# Pcdhb14, Protocadherin beta-14 in Mus musculus

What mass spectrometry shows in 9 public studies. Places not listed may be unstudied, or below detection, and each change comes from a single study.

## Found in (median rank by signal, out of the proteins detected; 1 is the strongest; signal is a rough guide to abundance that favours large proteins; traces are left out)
• cortex; no. 3200 of 6700 (1 study)
• muscle stem cells; no. 3600 of 6900 (1 study)
• brain; no. 4100 of 7400 (1 study)
• tenocytes; no. 4000 of 6200 (1 study)
• cerebral cortex; no. 5100 of 7700 (2 studies, 4400 to 5700)
• MIN6 cells; no. 5800 of 8300 (1 study)

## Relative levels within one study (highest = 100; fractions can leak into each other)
• kidney 100, brain 53, liver 21, subcutaneous white adipose tissue 20, down to gonadal adipose tissue 17

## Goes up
• Compound 27 Elovl1 inhibitor (7 days) vs vehicle, in membrane fraction of bone marrow cells from INR leukemic mice co-cultured with bone marrow endothelial cells: 1.9-fold (n=3)
• 4 weeks vs 1 week of age, in brain of C57BL/6J mice: 1.8-fold (n=9)
• 4 weeks vs 1 week of age, in kidney of C57BL/6J mice: 1.7-fold (n=10)